Canis lupus TIMM9 Translocase of inner mitochondrial membrane 9

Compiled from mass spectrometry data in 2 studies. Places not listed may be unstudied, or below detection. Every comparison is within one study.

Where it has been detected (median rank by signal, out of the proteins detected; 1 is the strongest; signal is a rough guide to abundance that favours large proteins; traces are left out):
- endothelial colony-forming cells; #2400 of 7200 (1 study)

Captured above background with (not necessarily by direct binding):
- claudin 10b pull-down vs GFP alone — anti-GFP pull-downs from MDCK-C7 cells expressing tagged human claudins or GFP — quantified only in Claudin 10b (n=4)
- claudin 14 pull-down vs GFP alone — anti-GFP pull-downs from MDCK-C7 cells expressing tagged human claudins or GFP — 2.5x (n=4)
- claudin 15 pull-down vs GFP alone — anti-GFP pull-downs from MDCK-C7 cells expressing tagged human claudins or GFP — quantified only in Claudin 15 (n=4)
- claudin 24 pull-down vs GFP alone — anti-GFP pull-downs from MDCK-C7 cells expressing tagged human claudins or GFP — 2.1x (n=4)